# Rattus norvegicus Ice1, Interactor of little elongation complex ELL subunit 1

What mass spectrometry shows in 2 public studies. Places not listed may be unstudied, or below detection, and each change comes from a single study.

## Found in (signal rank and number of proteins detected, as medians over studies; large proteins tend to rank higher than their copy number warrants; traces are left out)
- INS-1E cells [rank 4700 of 10000 (1 study)]
- heart primordium [rank 4300 of 7200 (1 study)]
- primitive heart tube [rank 5000 of 7100 (1 study)]

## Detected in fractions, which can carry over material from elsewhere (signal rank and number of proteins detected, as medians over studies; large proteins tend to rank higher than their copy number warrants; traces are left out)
- INS-1E cells, nucleus [rank 2100 of 9300 (1 study)]

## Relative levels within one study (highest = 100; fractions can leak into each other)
- fractions of INS-1E cells: nucleus 100, whole 23, membranes 19

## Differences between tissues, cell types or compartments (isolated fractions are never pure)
- Rattus norvegicus INS-1E cells; nucleus vs total lysate: 4x higher (n=3)